# TG 62:13

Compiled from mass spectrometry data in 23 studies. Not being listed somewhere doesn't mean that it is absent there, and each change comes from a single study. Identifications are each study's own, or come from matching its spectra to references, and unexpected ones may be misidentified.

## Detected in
* liver (Mus musculus); 4 studies
* blood plasma (Homo sapiens); 3 studies
* kidney (Mus musculus); 2 studies
* sciatic nerve (Mus musculus); 2 studies
* blood plasma (Mus musculus); 2 studies
* cerebral cortex (Mus musculus); 2 studies
* BT-549 cells (Homo sapiens); 1 study
* prostate (Homo sapiens); 1 study
* hepatocytes (Homo sapiens); 1 study
* Hep3B cells (Homo sapiens); 1 study
* juvenile whole animal (Metacarcinus magister); 1 study
* heart (Mus musculus); 1 study
* retina (Mus musculus); 1 study
* dorsal root ganglion (Mus musculus); 1 study
* epididymal adipose tissue (Mus musculus); 1 study
* skeletal muscle (Mus musculus); 1 study
* blood serum (Mus musculus); 1 study
* blood plasma (Rattus norvegicus); 1 study
* supraspinatus muscle (Rattus norvegicus); 1 study
* colon (Rattus norvegicus); 1 study
* liver (Rattus norvegicus); 1 study

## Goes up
* high-fat diet vs control diet, at 16 weeks [blood plasma of male C57BL/6 mice]: 2x (n=10)
* high-fat diet vs control diet, at 24 weeks [blood plasma of male C57BL/6 mice]: 2x (n=8)
* isoproterenol-induced myocardial ischemia vs control [plasma of male Sprague-Dawley rats]: 2.5x (n=6)
* eleostearic acid (25 µM, 8 h) vs vehicle, both with ACSL1 siRNA [human BT-549 breast cancer cells]: 1.8x (n=3)
* fish oil vs control [colon of rats]: 4.5x (n=3)
* fish oil vs no fish oil, both with AOM [colon of rats]: 59x (n=3)
* oleic acid (24 h) vs basal medium, in wild-type PNPLA3 cells [human Hep3B cells expressing wild-type PNPLA3]: 6.1x (n=12)
* oleic acid (24 h) vs basal medium, in PNPLA3(I148M) cells [human Hep3B cells expressing PNPLA3(I148M)]: 5.3x (n=12)
* db/db diabetic vs db/m control [sciatic nerve of mice]: 2x (n=10)
* 10 days after rotator cuff tear vs before tear [left supraspinatus muscle of rats]: 5x (n=5)
* 30 days after rotator cuff tear vs before tear [left supraspinatus muscle of rats]: 4x (n=5)
* 60 days after rotator cuff tear vs before tear [left supraspinatus muscle of rats]: 13x (n=5)

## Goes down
* lauric acid-rich diet vs normal chow, both with vehicle [plasma of female mice with experimental autoimmune encephalomyelitis]: 290x (n=9)
* diet reversal to 10% fat vs continued high-fat diet, both with streptozotocin, at 24 weeks [dorsal root ganglia of male C57BL/6 mice]: 2.1x (n=10)
* neonatal bisphenol A vs vehicle, measured at 70 days [liver of 70-day-old male Sprague Dawley rats]: 2.5x (n=5)